**dbp9, ATP-dependent RNA helicase dbp9, Schizosaccharomyces pombe**

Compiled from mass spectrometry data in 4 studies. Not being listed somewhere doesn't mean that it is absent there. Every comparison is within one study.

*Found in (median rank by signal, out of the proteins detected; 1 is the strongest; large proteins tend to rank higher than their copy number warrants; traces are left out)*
  cultured cells [no. 1100 of 3000 (2 studies, 880 to 1200)]

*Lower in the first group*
  Schizosaccharomyces pombe whole-cell lysates | phosphate-free medium for 4 h vs before starvation | 1.7×
  Schizosaccharomyces pombe whole-cell lysates | phosphate-free medium for 8 h vs before starvation | 3×
  Schizosaccharomyces pombe whole-cell lysates | phosphate-free medium for 12 h vs before starvation | 3×
  Schizosaccharomyces pombe whole-cell lysates | phosphate-free medium for 24 h vs before starvation | 2.8×

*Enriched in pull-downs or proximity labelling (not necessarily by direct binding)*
  Protein A pull-downs from Schizosaccharomyces pombe cells | Bin3-Protein A pull-down vs untagged control pull-down | quantified only in Bin3 bait (n=2)